Pseudomonas aeruginosa PA14_16150 (Putative phage shock protein)

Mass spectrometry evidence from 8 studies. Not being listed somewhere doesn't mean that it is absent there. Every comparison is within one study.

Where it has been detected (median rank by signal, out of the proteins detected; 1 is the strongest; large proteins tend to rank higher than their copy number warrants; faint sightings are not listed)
• cultured cells: #660 of 2500 (8 studies, middle half 540 to 880)
• pellicle biofilm: #1100 of 1800 (1 study)

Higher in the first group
• Pseudomonas aeruginosa UCBPP-PA14 cells in MOPS minimal medium; nutrient-replete growth vs 48 h nitrogen starvation: 1.6-fold (n=4)

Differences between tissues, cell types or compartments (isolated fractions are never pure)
• Pseudomonas aeruginosa UCBPP-PA14 cells grown in minimal medium; polyphosphate granule-enriched pellet vs whole cell lysate: quantified only in Whole lysate (n=2)